# SH3 and multiple ankyrin repeat domains 3 (SHANK3) in Sus scrofa

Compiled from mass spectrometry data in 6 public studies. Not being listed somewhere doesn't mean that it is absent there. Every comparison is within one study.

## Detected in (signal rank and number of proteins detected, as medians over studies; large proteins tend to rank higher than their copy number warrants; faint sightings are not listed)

glomerulus: no. 640 of 1400 (1 study)
lung: no. 1000 of 2800 (2 studies, 430 to 1600)
caudate nucleus: no. 1400 of 5100 (1 study)
lung lower lobe: no. 2100 of 3200 (1 study)
lung: no. 4100 of 6100 (1 study)